== Flavobacterium johnsoniae secA – Protein translocase subunit SecA ==

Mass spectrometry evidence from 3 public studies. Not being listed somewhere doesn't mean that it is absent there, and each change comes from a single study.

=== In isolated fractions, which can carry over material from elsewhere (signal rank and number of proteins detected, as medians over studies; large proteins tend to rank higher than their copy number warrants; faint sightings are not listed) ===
• cultured cells, soluble fraction [#14 of 2400 (1 study)]
• cultured cells, membranes [#39 of 1700 (2 studies, 18 to 60)]
• cultured cells, culture medium [#190 of 1200 (1 study)]
• cultured cells, outer membrane [#350 of 1800 (1 study)]